## Bacillus subtilis leuS (Leucine--tRNA ligase)

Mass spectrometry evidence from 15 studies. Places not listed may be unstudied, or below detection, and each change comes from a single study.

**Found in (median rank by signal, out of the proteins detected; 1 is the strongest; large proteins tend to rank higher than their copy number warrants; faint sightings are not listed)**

spores and germinating cells | #75 of 1500 (1 study)
pellicle biofilm | #130 of 2500 (1 study)
spores | #100 of 1500 (2 studies, 94 to 110)
cultured cells | #180 of 1600 (9 studies, middle half 140 to 230)

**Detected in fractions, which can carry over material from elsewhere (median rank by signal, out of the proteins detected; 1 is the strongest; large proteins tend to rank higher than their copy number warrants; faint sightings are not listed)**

cultured cells, soluble fraction | #160 of 1700 (1 study)
cultured cells, cytosol | #200 of 930 (2 studies, 140 to 260)

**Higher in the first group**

Bacillus subtilis 168 cells grown in LB | ymcA deletion vs (p)ppGpp0 parent, late exponential phase | 1.6× (n=4)